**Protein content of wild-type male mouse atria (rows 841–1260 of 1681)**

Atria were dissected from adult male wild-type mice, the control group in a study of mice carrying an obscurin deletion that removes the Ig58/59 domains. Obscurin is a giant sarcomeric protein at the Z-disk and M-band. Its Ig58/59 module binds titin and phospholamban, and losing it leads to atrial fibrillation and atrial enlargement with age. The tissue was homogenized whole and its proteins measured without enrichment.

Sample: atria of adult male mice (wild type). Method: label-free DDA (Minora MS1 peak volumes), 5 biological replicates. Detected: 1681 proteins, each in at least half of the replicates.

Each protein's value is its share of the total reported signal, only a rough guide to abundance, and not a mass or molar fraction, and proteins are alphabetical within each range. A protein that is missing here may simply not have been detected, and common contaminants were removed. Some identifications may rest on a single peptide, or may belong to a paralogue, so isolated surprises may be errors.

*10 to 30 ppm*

| gene | accession | protein name |
| --- | --- | --- |
| Abhd14b | E9QN99 | Protein ABHD14B |
| Aco1 | P28271 | Cytoplasmic aconitate hydratase |
| Acot9 | Q9R0X4 | Acyl-coenzyme A thioesterase 9, mitochondrial |
| Acp1 | Q9D358 | Low molecular weight phosphotyrosine protein phosphatase |
| Acp6 | Q8BP40 | Lysophosphatidic acid phosphatase type 6 |
| Actr1b | Q8R5C5 | Beta-centractin |
| Acyp1 | E9QJT5 | Acylphosphatase |
| Add1 | Q9QYC0 | Alpha-adducin |
| Add3 | Q9QYB5 | Gamma-adducin |
| Adk | P55264 | Adenosine kinase |
| Adsl | P54822 | Adenylosuccinate lyase |
| Afg3l2 | Q8JZQ2 | Mitochondrial inner membrane m-AAA protease component AFG3L2 |
| Ahsa1 | Q8BK64 | Activator of 90 kDa heat shock protein ATPase homolog 1 |
| Akr1b8 | P45377 | Aldose reductase-related protein 2 |
| Aldoc | P05063 | Fructose-bisphosphate aldolase C |
| Ank1 | G3UXF4 | Ankyrin-1 |
| Anxa3 | O35639 | Annexin A3 |
| Anxa4 | P97429 | Annexin A4 |
| Anxa7 | A0A2C9F2D2 | Annexin A7 |
| Ap2m1 | P84091 | AP-2 complex subunit mu |
| Apeh | Q8R146 | Acylamino-acid-releasing enzyme |
| Apoh | Q01339 | Beta-2-glycoprotein 1 |
| Arf5 | P84084 | ADP-ribosylation factor 5 |
| Arhgdib | Q61599 | Rho GDP-dissociation inhibitor 2 |
| Arl6ip5 | Q8R5J9 | PRA1 family protein 3 |
| Arl8a | Q8VEH3 | ADP-ribosylation factor-like protein 8A |
| Arpc1a | Q9R0Q6 | Actin-related protein 2/3 complex subunit 1A |
| Arpc2 | Q9CVB6 | Actin-related protein 2/3 complex subunit 2 |
| Asah1 | Q9WV54 | Acid ceramidase |
| Aspn | Q99MQ4 | Asporin |
| Atp1a2 | Q6PIE5 | Sodium/potassium-transporting ATPase subunit alpha-2 |
| Atp2b4 | Q6Q477 | Plasma membrane calcium-transporting ATPase 4 |
| Atp6v0c | P63082 | V-type proton ATPase 16 kDa proteolipid subunit c |
| Atp6v1b2 | P62814 | V-type proton ATPase subunit B, brain isoform |
| Auh | A0A0R4J023 | Methylglutaconyl-CoA hydratase, mitochondrial |
| Bckdhb | Q6P3A8 | 2-oxoisovalerate dehydrogenase subunit beta, mitochondrial |
| C4b | P01029 | Complement C4-B |
| Camk2g | Q923T9 | Calcium/calmodulin-dependent protein kinase type II subunit gamma |
| Cap1 | P40124 | Adenylyl cyclase-associated protein 1 |
| Capzb | P47757 | F-actin-capping protein subunit beta |
| Carmil1 | F6XQY1 | F-actin-uncapping protein LRRC16A |
| Cast | P51125 | Calpastatin |
| Cat | P24270 | Catalase |
| Cbr4 | Q91VT4 | 3-oxoacyl-[acyl-carrier-protein] reductase |
| Cd151 | O35566 | CD151 antigen |
| Cd47 | Q61735 | Leukocyte surface antigen CD47 |
| Cdca2 | Q14B71 | Cell division cycle-associated protein 2 |
| Cenpv | Q9CXS4 | Centromere protein V |
| Cfh | E9Q8I0 | Complement factor H |
| Chmp4b | Q9D8B3 | Charged multivesicular body protein 4b |
| Clic1 | Q9Z1Q5 | Chloride intracellular channel protein 1 |
| Cmpk1 | A0A0R4J093 | UMP-CMP kinase |
| Comt | O88587 | Catechol O-methyltransferase |
| Copb2 | O55029 | Coatomer subunit beta' |
| Cops5 | O35864 | COP9 signalosome complex subunit 5 |
| Coq10a | E9Q3H6 | Coenzyme Q10A |
| Coq3 | Q8BMS4 | Ubiquinone biosynthesis O-methyltransferase, mitochondrial |
| Coq5 | Q9CXI0 | 2-methoxy-6-polyprenyl-1,4-benzoquinol methylase, mitochondrial |
| Coq9 | Q8K1Z0 | Ubiquinone biosynthesis protein COQ9, mitochondrial |
| Cox20 | Q9D7J4 | Cytochrome c oxidase assembly protein COX20, mitochondrial |
| Cox7a2l | E9PZS8 | Cytochrome c oxidase subunit 7A-related protein, mitochondrial |
| Crip1 | A0A0G2JEK2 | Cysteine-rich protein 1 |
| Crk | Q64010 | Adapter molecule crk |
| Cryz | P47199 | Quinone oxidoreductase |
| Ctnna3 | Q65CL1 | Catenin alpha-3 |
| Ctnnb1 | Q02248 | Catenin beta-1 |
| Cyb5r1 | Q9DB73 | NADH-cytochrome b5 reductase 1 |
| Cyp2d22 | Q9JKY7 | Cytochrome P450 CYP2D22 |
| Cyrib | Q921M7 | CYFIP-related Rac1 interactor B |
| Dbf4 | Q9QZ41 | Protein DBF4 homolog A |
| Ddb1 | Q3U1J4 | DNA damage-binding protein 1 |
| Ddost | O54734 | Dolichyl-diphosphooligosaccharide--protein glycosyltransferase 48 kDa subunit |
| Ddx5 | Q8BTS0 | DEAD (Asp-Glu-Ala-Asp) box polypeptide 5 |
| Dguok | Q9QX60 | Deoxyguanosine kinase, mitochondrial |
| Dhdh | Q9DBB8 | Trans-1,2-dihydrobenzene-1,2-diol dehydrogenase |
| Dnm2 | F8WIV5 | Dynamin-2 |
| Dpep1 | P31428 | Dipeptidase 1 |
| Dtna | A0A1Y7VL34 | Dystrobrevin |
| Dysf | A0A0N4SVX9 | Dysferlin |
| Echdc2 | Q3TLP5 | Enoyl-CoA hydratase domain-containing protein 2, mitochondrial |
| Eci2 | E9PUY9 | Enoyl-CoA delta isomerase 2, mitochondrial |
| Eci3 | Q78JN3 | Enoyl-CoA delta isomerase 3, peroxisomal |
| Efemp1 | Q8BPB5 | EGF-containing fibulin-like extracellular matrix protein 1 |
| Eif3a | P23116 | Eukaryotic translation initiation factor 3 subunit A |
| Eif3b | Q8JZQ9 | Eukaryotic translation initiation factor 3 subunit B |
| Eif3i | Q9QZD9 | Eukaryotic translation initiation factor 3 subunit I |
| Eif3l | Q8QZY1 | Eukaryotic translation initiation factor 3 subunit L |
| Eif4h | Q9WUK2 | Eukaryotic translation initiation factor 4H |
| Eloc | A0A087WNT1 | Elongin-C |
| Eml2 | Q7TNG5 | Echinoderm microtubule-associated protein-like 2 |
| Erp44 | Q9D1Q6 | Endoplasmic reticulum resident protein 44 |
| F13a1 | Q8BH61 | Coagulation factor XIII A chain |
| F2 | P19221 | Prothrombin |
| Fahd1 | Q8R0F8 | Oxaloacetate tautomerase FAHD1, mitochondrial |
| Fbln1 | Q08879 | Fibulin-1 |
| Fbln5 | A0A1Y7VJW9 | Fibulin-5 |
| Fetub | Q9QXC1 | Fetuin-B |
| Fis1 | Q9CQ92 | Mitochondrial fission 1 protein |
| Fus | P56959 | RNA-binding protein FUS |
| Fxr1 | Q61584 | RNA-binding protein FXR1 |
| Fyco1 | Q8VDC1 | FYVE and coiled-coil domain-containing protein 1 |
| Ganab | Q8BHN3 | Neutral alpha-glucosidase AB |
| Gart | Q64737 | Trifunctional purine biosynthetic protein adenosine-3 |
| Gcat | O88986 | 2-amino-3-ketobutyrate coenzyme A ligase, mitochondrial |
| Ghitm | Q91VC9 | Growth hormone-inducible transmembrane protein |
| Glrx | Q9QUH0 | Glutaredoxin-1 |
| Gm17430 | F6RSK3 | Predicted gene, 17430 |
| Gm20547 | B8JJN0 | Predicted gene 20547 |
| Gm45713 | A0A1B0GS68 | Predicted gene 45713 |
| Gmpr | Q9DCZ1 | GMP reductase 1 |
| Gna11 | P21278 | Guanine nucleotide-binding protein subunit alpha-11 |
| Gnas | Q6R0H7 | Guanine nucleotide-binding protein G(s) subunit alpha isoforms XLas |
| Gpd2 | A2AQR0 | Glycerol-3-phosphate dehydrogenase |
| Gpx1 | P11352 | Glutathione peroxidase 1 |
| Gstt1 | Q64471 | Glutathione S-transferase theta-1 |
| H1-5 | P43276 | Histone H1.5 |
| H2-D1 | P01899 | H-2 class I histocompatibility antigen, D-B alpha chain |
| Hnrnpa0 | Q9CX86 | Heterogeneous nuclear ribonucleoprotein A0 |
| Hnrnpab | Q20BD0 | Heterogeneous nuclear ribonucleoprotein A/B |
| Hnrnpc | Q9Z204 | Heterogeneous nuclear ribonucleoproteins C1/C2 |
| Hp1bp3 | Q3TEA8 | Heterochromatin protein 1-binding protein 3 |
| Hspa4l | P48722 | Heat shock 70 kDa protein 4L |
| Ighv1-82 | A0A0B4J1J7 | Immunoglobulin heavy variable 1-82 |
| Ighv5-17 | A0A075B5R1 | Immunoglobulin heavy variable 5-17 |
| Igkv8-27 | A0A075B5N4 | Immunoglobulin kappa chain variable 8-27 |
| Itih4 | A6X935 | Inter alpha-trypsin inhibitor, heavy chain 4 |
| Itpa | Q9D892 | Inosine triphosphate pyrophosphatase |
| Kank2 | Q8BX02 | KN motif and ankyrin repeat domain-containing protein 2 |
| Kpnb1 | P70168 | Importin subunit beta-1 |
| Ktn1 | F8VQC7 | Kinectin |
| Lamp1 | P11438 | Lysosome-associated membrane glycoprotein 1 |
| Lars1 | Q8BMJ2 | Leucine--tRNA ligase, cytoplasmic |
| Lgals3 | P16110 | Galectin-3 |
| Lman1 | Q9D0F3 | Protein ERGIC-53 |
| Lmo7 | E9PYF4 | LIM domain only 7 |
| Mapk3 | D3Z3G6 | Mitogen-activated protein kinase |
| Mapre2 | Q8R001 | Microtubule-associated protein RP/EB family member 2 |
| Mlip | Q5FW52 | Muscular LMNA-interacting protein |
| Mpc1 | P63030 | Mitochondrial pyruvate carrier 1 |
| Mrpl2 | Q9D773 | Large ribosomal subunit protein uL2m |
| Mrps9 | Q9D7N3 | Small ribosomal subunit protein uS9m |
| Mtch1 | Q791T5 | Mitochondrial carrier homolog 1 |
| Mtfp1 | Q9CRB8 | Mitochondrial fission process protein 1 |
| Mvp | E9Q3X0 | Major vault protein |
| Myh13 | B1AR69 | Myosin, heavy polypeptide 13, skeletal muscle |
| Myh2 | G3UW82 | Myosin-2 |
| Myl2 | P51667 | Myosin regulatory light chain 2, ventricular/cardiac muscle isoform |
| Myl3 | P09542 | Myosin light chain 3 |
| Naalad2 | G3UWC2 | N-acetylated alpha-linked acidic dipeptidase 2, isoform CRA_a |
| Nans | Q99J77 | N-acetylneuraminate-9-phosphate synthase |
| Ncln | Q8VCM8 | BOS complex subunit NCLN |
| Ndufb3 | Q9CQZ6 | NADH dehydrogenase [ubiquinone] 1 beta subcomplex subunit 3 |
| Nedd4 | P46935 | E3 ubiquitin-protein ligase NEDD4 |
| Nsfl1c | Q9CZ44 | NSFL1 cofactor p47 |
| Nudt2 | P56380 | Bis(5'-nucleosyl)-tetraphosphatase [asymmetrical] |
| Nudt4 | Q8R2U6 | Diphosphoinositol polyphosphate phosphohydrolase 2 |
| Ociad1 | Q9CRD0 | OCIA domain-containing protein 1 |
| Olfr1222 | Q7TR02 | Olfactory receptor |
| Otub1 | Q7TQI3 | Ubiquitin thioesterase OTUB1 |
| P01644 | P01644 | Ig kappa chain V-V region HP R16.7 |
| P01655 | P01655 | Ig kappa chain V-III region PC 7132 |
| Pabpc4 | Q6PHQ9 | Polyadenylate-binding protein |
| Pacsin2 | Q9WVE8 | Protein kinase C and casein kinase substrate in neurons protein 2 |
| Pafah1b1 | P63005 | Platelet-activating factor acetylhydrolase IB subunit beta |
| Palld | Q9ET54 | Palladin |
| Parva | Q9EPC1 | Alpha-parvin |
| Pcp4l1 | Q6W8Q3 | Purkinje cell protein 4-like protein 1 |
| Pcx | E9QPD7 | Pyruvate carboxylase |
| Pcyox1 | Q9CQF9 | Prenylcysteine oxidase 1 |
| Pin1 | Q9QUR7 | Peptidyl-prolyl cis-trans isomerase NIMA-interacting 1 |
| Plin3 | Q9DBG5 | Perilipin-3 |
| Pmpcb | Q9CXT8 | Mitochondrial-processing peptidase subunit beta |
| Por | P37040 | NADPH--cytochrome P450 reductase |
| Postn | Q62009 | Periostin |
| Ppid | Q9CR16 | Peptidyl-prolyl cis-trans isomerase D |
| Ppp1r3a | Q99MR9 | Protein phosphatase 1 regulatory subunit 3A |
| Ppp1r7 | Q3UM45 | Protein phosphatase 1 regulatory subunit 7 |
| Prep | Q9QUR6 | Prolyl endopeptidase |
| Prkag2 | Q91WG5 | 5'-AMP-activated protein kinase subunit gamma-2 |
| Prob1 | A0A087WR45 | Proline-rich basic protein 1 |
| Psma1 | Q9R1P4 | Proteasome subunit alpha type-1 |
| Psma2 | P49722 | Proteasome subunit alpha type-2 |
| Psma6 | Q9QUM9 | Proteasome subunit alpha type-6 |
| Psmb3 | Q9R1P1 | Proteasome subunit beta type-3 |
| Psmb5 | O55234 | Proteasome subunit beta type-5 |
| Psmb6 | Q60692 | Proteasome subunit beta type-6 |
| Psmc4 | P54775 | 26S proteasome regulatory subunit 6B |
| Psmc5 | P62196 | 26S proteasome regulatory subunit 8 |
| Psmd12 | Q9D8W5 | 26S proteasome non-ATPase regulatory subunit 12 |
| Psmd6 | Q99JI4 | 26S proteasome non-ATPase regulatory subunit 6 |
| Ptbp1 | P17225 | Polypyrimidine tract-binding protein 1 |
| Ptma | P26350 | Prothymosin alpha |
| Purb | O35295 | Transcriptional regulator protein Pur-beta |
| Q8C3W1 | Q8C3W1 | Uncharacterized protein C1orf198 homolog |
| Q8VE95 | Q8VE95 | UPF0598 protein C8orf82 homolog |
| Rab10 | P61027 | Ras-related protein Rab-10 |
| Rap1b | Q99JI6 | Ras-related protein Rap-1b |
| Rbbp7 | Q60973 | Histone-binding protein RBBP7 |
| Rbm3 | O89086 | RNA-binding protein 3 |
| Rer1 | Q9CQU3 | Protein RER1 |
| Romo1 | P60603 | Reactive oxygen species modulator 1 |
| Rpl17 | Q9CPR4 | Large ribosomal subunit protein uL22 |
| Rpl18a | A0A1D5RM85 | 60S ribosomal protein L18a |
| Rpl27a | P14115 | Large ribosomal subunit protein uL15 |
| Rpl32 | P62911 | Large ribosomal subunit protein eL32 |
| Rpl38 | Q9JJI8 | Large ribosomal subunit protein eL38 |
| Rplp2 | P99027 | Large ribosomal subunit protein P2 |
| Rps15 | P62843 | Small ribosomal subunit protein uS19 |
| Rps16 | P14131 | Small ribosomal subunit protein uS9 |
| Rps2 | D3YWJ3 | 40S ribosomal protein S2 |
| Rps23 | P62267 | Small ribosomal subunit protein uS12 |
| Rps27l | D3YYB0 | 40S ribosomal protein S27 |
| Rps29 | P62274 | Small ribosomal subunit protein uS14 |
| Rps5 | P97461 | Small ribosomal subunit protein uS7 |
| Rras2 | P62071 | Ras-related protein R-Ras2 |
| Rrbp1 | Q99PL5 | Ribosome-binding protein 1 |
| Rsu1 | Q01730 | Ras suppressor protein 1 |
| Rtcb | Q99LF4 | RNA-splicing ligase RtcB homolog |
| Rtn4 | Q99P72 | Reticulon-4 |
| Rtn4ip1 | A0A0R4J0S3 | Reticulon 4 interacting protein 1 |
| Sar1a | Q99JZ4 | GTP-binding protein SAR1a |
| Sarnp | Q9D1J3 | SAP domain-containing ribonucleoprotein |
| Sec13 | Q9D1M0 | Protein SEC13 homolog |
| Sec23a | Q01405 | Protein transport protein Sec23A |
| Sept7 | E9Q1G8 | Septin-7 |
| Septin2 | P42208 | Septin-2 |
| Serbp1 | Q9CY58 | SERPINE1 mRNA-binding protein 1 |
| Serping1 | P97290 | Plasma protease C1 inhibitor |
| Sfpq | Q8VIJ6 | Splicing factor, proline- and glutamine-rich |
| Snrpd3 | P62320 | Small nuclear ribonucleoprotein Sm D3 |
| Srsf2 | Q62093 | Serine/arginine-rich splicing factor 2 |
| Ssbp1 | Q9CYR0 | Single-stranded DNA-binding protein, mitochondrial |
| Ssr4 | Q9D8L3 | Signal sequence receptor, delta |
| St13 | Q99L47 | Hsc70-interacting protein |
| Strap | Q9Z1Z2 | Serine-threonine kinase receptor-associated protein |
| Suox | Q8R086 | Sulfite oxidase, mitochondrial |
| Synpo | E9Q3E2 | Synaptopodin |
| Taco1 | Q8K0Z7 | Translational activator of cytochrome c oxidase 1 |
| Tardbp | Q921F2 | TAR DNA-binding protein 43 |
| Tigd5 | Q499M4 | Tigger transposable element derived 5 |
| Timm50 | Q9D880 | Mitochondrial import inner membrane translocase subunit TIM50 |
| Tinagl1 | Q99JR5 | Tubulointerstitial nephritis antigen-like |
| Tlk2 | B1ASU9 | Serine/threonine-protein kinase tousled-like 2 |
| Tmed2 | Q8BPI2 | Transmembrane emp24 domain-containing protein 2 |
| Tmem256 | Q5F285 | Transmembrane protein 256 |
| Tnxb | E9Q2T3 | Tenascin XB |
| Tom1 | O88746 | Target of Myb1 membrane trafficking protein |
| Tpd52l2 | A2AUD5 | Tumor protein D54 |
| Tpm4 | Q6IRU2 | Tropomyosin alpha-4 chain |
| Tpp1 | O89023 | Tripeptidyl-peptidase 1 |
| Tspo | P50637 | Translocator protein |
| Tst | P52196 | Thiosulfate sulfurtransferase |
| Txnrd1 | Q9JMH6 | Thioredoxin reductase 1, cytoplasmic |
| Uqcrh | P99028 | Cytochrome b-c1 complex subunit 6, mitochondrial |
| Vamp3 | P63024 | Vesicle-associated membrane protein 3 |
| Vapb | Q8BH80 | Vesicle-associated membrane protein, associated protein B and C |
| Vtn | P29788 | Vitronectin |
| Vwa5a | Q99KC8 | von Willebrand factor A domain-containing protein 5A |
| Xdh | Q00519 | Xanthine dehydrogenase/oxidase |
| Xirp1 | E9QQ93 | Xin actin-binding repeat-containing protein 1 |
| Ywhaq | F6VW30 | 14-3-3 protein theta |
| Zbtb14 | Q08376 | Zinc finger and BTB domain-containing protein 14 |
| Zic3 | A2AWK6 | Zinc finger protein ZIC 3 |
| Zmpste24 | Q80W54 | CAAX prenyl protease 1 homolog |

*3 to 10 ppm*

| symbol | accession | name |
| --- | --- | --- |
| 1700021F05Rik | D3Z316 | Protein 1700021F05Rik |
| Abcb7 | Q61102 | Iron-sulfur clusters transporter ABCB7, mitochondrial |
| Actn1 | Q7TPR4 | Alpha-actinin-1 |
| Adhfe1 | Q8R0N6 | Hydroxyacid-oxoacid transhydrogenase, mitochondrial |
| Agpat3 | Q9D517 | 1-acyl-sn-glycerol-3-phosphate acyltransferase gamma |
| Alyref | O08583 | THO complex subunit 4 |
| Ambp | Q07456 | Protein AMBP |
| Ank3 | S4R2K9 | Ankyrin-3 |
| Anp32e | P97822 | Acidic leucine-rich nuclear phosphoprotein 32 family member E |
| Ap2a1 | P17426 | AP-2 complex subunit alpha-1 |
| Aprt | P08030 | Adenine phosphoribosyltransferase |
| Arcn1 | Q5XJY5 | Coatomer subunit delta |
| Armc1 | Q9D7A8 | Armadillo repeat-containing protein 1 |
| Arpc4 | P59999 | Actin-related protein 2/3 complex subunit 4 |
| Atp6v1a | P50516 | V-type proton ATPase catalytic subunit A |
| Blmh | Q8R016 | Bleomycin hydrolase |
| Bzw2 | Q91VK1 | eIF5-mimic protein 1 |
| C5 | P06684 | Complement C5 |
| Cald1 | E9QA15 | Caldesmon 1 |
| Cav3 | P51637 | Caveolin-3 |
| Ccdc43 | E9Q2S9 | Coiled-coil domain-containing protein 43 |
| Cdc37 | Q61081 | Hsp90 co-chaperone Cdc37 |
| Cdc42 | P60766 | Cell division control protein 42 homolog |
| Clip1 | F8WIA1 | CAP-Gly domain-containing linker protein 1 |
| Cma1 | A4QPC5 | Chymase |
| Col5a2 | Q3U962 | Collagen alpha-2(V) chain |
| Copg1 | Q9QZE5 | Coatomer subunit gamma-1 |
| Cops3 | O88543 | COP9 signalosome complex subunit 3 |
| Coq7 | P97478 | NADPH-dependent 3-demethoxyubiquinone 3-hydroxylase, mitochondrial |
| Cotl1 | Q9CQI6 | Coactosin-like protein |
| Cox6a1 | Q9DCW5 | Cytochrome c oxidase subunit 6A, mitochondrial |
| Cox7a2 | P48771 | Cytochrome c oxidase subunit 7A2, mitochondrial |
| Cpox | P36552 | Oxygen-dependent coproporphyrinogen-III oxidase, mitochondrial |
| Cpt1a | P97742 | Carnitine O-palmitoyltransferase 1, liver isoform |
| Cryzl2 | Q3UNZ8 | Quinone oxidoreductase-like protein 2 |
| Csrp1 | P97315 | Cysteine and glycine-rich protein 1 |
| Cul5 | G3X914 | Cullin-5 |
| Dars1 | Q922B2 | Aspartate--tRNA ligase, cytoplasmic |
| Dhx9 | E9QNN1 | ATP-dependent RNA helicase A |
| Dkk3 | Q9QUN9 | Dickkopf-related protein 3 |
| Dlg1 | Q811D0 | Disks large homolog 1 |
| Dpp4 | P28843 | Dipeptidyl peptidase 4 |
| Dync1i2 | A2BFF9 | Cytoplasmic dynein 1 intermediate chain 2 |
| Eif2s1 | Q6ZWX6 | Eukaryotic translation initiation factor 2 subunit 1 |
| Eif2s3x | Q9Z0N1 | Eukaryotic translation initiation factor 2 subunit 3, X-linked |
| Ephx1 | Q9D379 | Epoxide hydrolase 1 |
| Fadd | Q61160 | FAS-associated death domain protein |
| Fitm1 | Q91V79 | Fat storage-inducing transmembrane protein 1 |
| Fkbp4 | P30416 | Peptidyl-prolyl cis-trans isomerase FKBP4 |
| Flot1 | O08917 | Flotillin-1 |
| G3bp1 | P97855 | Ras GTPase-activating protein-binding protein 1 |
| Gars1 | Q9CZD3 | Glycine--tRNA ligase |
| Gfm1 | Q8K0D5 | Elongation factor G, mitochondrial |
| Gk | Q64516 | Glycerol kinase |
| Glrx3 | A0A1B0GS58 | Glutaredoxin-3 |
| Glul | P15105 | Glutamine synthetase |
| Gm10073 | E9Q3T0 | Predicted pseudogene 10073 |
| Golt1b | Q9CR60 | Vesicle transport protein GOT1B |
| Gorasp2 | Q99JX3 | Golgi reassembly-stacking protein 2 |
| Gpd1l | Q3ULJ0 | Glycerol-3-phosphate dehydrogenase 1-like protein |
| Hars1 | Q61035 | Histidine--tRNA ligase, cytoplasmic |
| Hdlbp | Q8VDJ3 | Vigilin |
| Hist2h3c1 | A0A1W2P768 | Histone H3.2 |
| Hmga1 | P17095 | High mobility group protein HMG-I/HMG-Y |
| Hnrnpdl | D3YTQ3 | Heterogeneous nuclear ribonucleoprotein D-like |
| Hnrnpr | Q8VHM5 | Heterogeneous nuclear ribonucleoprotein R |
| Hprt1 | P00493 | Hypoxanthine-guanine phosphoribosyltransferase |
| Hspa12b | Q9CZJ2 | Heat shock 70 kDa protein 12B |
| Hspa2 | P17156 | Heat shock-related 70 kDa protein 2 |
| Hyou1 | Q9JKR6 | Hypoxia up-regulated protein 1 |
| Inhca | Q9DBD0 | Inhibitor of carbonic anhydrase |
| Isoc2a | P85094 | Isochorismatase domain-containing protein 2A |
| Itih3 | Q61704 | Inter-alpha-trypsin inhibitor heavy chain H3 |
| Khdrbs1 | Q60749 | KH domain-containing, RNA-binding, signal transduction-associated protein 1 |
| Kif2c | Q922S8 | Kinesin-like protein KIF2C |
| Krt7 | Q9DCV7 | Keratin, type II cytoskeletal 7 |
| Lbr | Q3U9G9 | Delta(14)-sterol reductase LBR |
| Lmod2 | Q3UHZ5 | Leiomodin-2 |
| Ltbp1 | Q8CG19 | Latent-transforming growth factor beta-binding protein 1 |
| Mapk14 | P47811 | Mitogen-activated protein kinase 14 |
| Mapre1 | Q61166 | Microtubule-associated protein RP/EB family member 1 |
| Mcee | Q9D1I5 | Methylmalonyl-CoA epimerase, mitochondrial |
| Mcpt4 | P21812 | Mast cell protease 4 |
| Mecr | Q9DCS3 | Enoyl-[acyl-carrier-protein] reductase, mitochondrial |
| Mgst1 | E9QJW0 | Microsomal glutathione S-transferase 1 |
| Mlycd | Q99J39 | Malonyl-CoA decarboxylase, mitochondrial |
| Mpst | Q99J99 | 3-mercaptopyruvate sulfurtransferase |
| Mpv17 | G3UVW1 | Mpv17 transgene, kidney disease mutant, isoform CRA_b |
| Msrb2 | Q78J03 | Methionine-R-sulfoxide reductase B2, mitochondrial |
| Mtnd4l | P03903 | NADH-ubiquinone oxidoreductase chain 4L |
| Mtx1 | F7C846 | Metaxin-1 |
| Myo7a | P97479 | Unconventional myosin-VIIa |
| Nae1 | Q8VBW6 | NEDD8-activating enzyme E1 regulatory subunit |
| Neb | A2AQB2 | Nebulin |
| Nme1 | P15532 | Nucleoside diphosphate kinase A |
| Npr3 | P70180 | Atrial natriuretic peptide receptor 3 |
| Nt5c2 | E9Q9M1 | Cytosolic purine 5'-nucleotidase |
| Opa3 | Q505D7 | Optic atrophy 3 protein homolog |
| Oxsm | Q9D404 | 3-oxoacyl-[acyl-carrier-protein] synthase, mitochondrial |
| Oxsr1 | Q6P9R2 | Serine/threonine-protein kinase OSR1 |
| Pam16 | Q9CQV1 | Mitochondrial import inner membrane translocase subunit TIM16 |
| Pdia4 | A0A0R4J0Z1 | Protein disulfide-isomerase A4 |
| Pdlim3 | O70209 | PDZ and LIM domain protein 3 |
| Pdlim4 | P70271 | PDZ and LIM domain protein 4 |
| Pdpr | Q7TSQ8 | Pyruvate dehydrogenase phosphatase regulatory subunit, mitochondrial |
| Pdxk | Q8K183 | Pyridoxal kinase |
| Pecam1 | B1ARB3 | Platelet endothelial cell adhesion molecule |
| Pfn2 | Q9JJV2 | Profilin-2 |
| Pls3 | B1AX58 | Plastin-3 |
| Popdc1 | Q9ES83 | Popeye domain-containing protein 1 |
| Ppp3ca | P63328 | Protein phosphatase 3 catalytic subunit alpha |
| Pptc7 | Q6NVE9 | Protein phosphatase PTC7 homolog |
| Prrc1 | Q3UPH1 | Protein PRRC1 |
| Psma3 | O70435 | Proteasome subunit alpha type-3 |
| Psma5 | Q9Z2U1 | Proteasome subunit alpha type-5 |
| Psmb2 | Q9R1P3 | Proteasome subunit beta type-2 |
| Psmd9 | Q9CR00 | 26S proteasome non-ATPase regulatory subunit 9 |
| Ptgis | Q8BXC0 | Prostacyclin synthase |
| Rab18 | P35293 | Ras-related protein Rab-18 |
| Rab5c | Q8C266 | Ras-related protein Rab-5C |
| Rab6a | P35279 | Ras-related protein Rab-6A |
| Ranbp1 | P34022 | Ran-specific GTPase-activating protein |
| Rbp4 | H7BWY6 | Retinol-binding protein 4 |
| Rgs6 | A0A087WPD1 | Regulator of G-protein-signaling 6 |
| Rnpep | Q8VCT3 | Aminopeptidase B |
| Rps12 | A0A1W2P7A1 | 40S ribosomal protein S12 |
| Rps26 | P62855 | Small ribosomal subunit protein eS26 |
| Sccpdh | Q8R127 | Saccharopine dehydrogenase-like oxidoreductase |
| Serpinf2 | Q61247 | Alpha-2-antiplasmin |
| Sh3bgrl3 | Q91VW3 | SH3 domain-binding glutamic acid-rich-like protein 3 |
| Shmt2 | Q9CZN7 | Serine hydroxymethyltransferase, mitochondrial |
| Slc44a2 | Q8BY89 | Choline transporter-like protein 2 |
| Slirp | Q9D8T7 | SRA stem-loop-interacting RNA-binding protein, mitochondrial |
| Snrpd1 | P62315 | Small nuclear ribonucleoprotein Sm D1 |
| Snrpg | P62309 | Small nuclear ribonucleoprotein G |
| Snx3 | O70492 | Sorting nexin-3 |
| Srpra | Q9DBG7 | Signal recognition particle receptor subunit alpha |
| Ssb | P32067 | Lupus La protein homolog |
| Sspn | Q3TRE0 | Sarcospan |
| Stk39 | Q9Z1W9 | STE20/SPS1-related proline-alanine-rich protein kinase |
| Syn2 | Q64332 | Synapsin-2 |
| Tbc1d4 | Q8BYJ6 | TBC1 domain family member 4 |
| Thbs1 | Q80YQ1 | Thrombospondin-1 |
| Tmed4 | Q8R1V4 | Transmembrane emp24 domain-containing protein 4 |
| Tmem163 | Q8C996 | Transmembrane protein 163 |
| Tmem65 | Q4VAE3 | Transmembrane protein 65 |
| Tomm20 | Q9DCC8 | Mitochondrial import receptor subunit TOM20 homolog |
| Trim54 | Q9ERP3 | Tripartite motif-containing protein 54 |
| Tuba8 | Q9JJZ2 | Tubulin alpha-8 chain |
| Tubal3 | Q3UX10 | Tubulin alpha chain-like 3 |
| Twf2 | Q9Z0P5 | Twinfilin-2 |
| Txndc5 | Q91W90 | Thioredoxin domain-containing protein 5 |
| Uso1 | Q9Z1Z0 | General vesicular transport factor p115 |
| Vat1 | Q62465 | Synaptic vesicle membrane protein VAT-1 homolog |
| Xpo1 | Q6P5F9 | Exportin-1 |
| Yars | A2A7S7 | Tyrosine--tRNA ligase |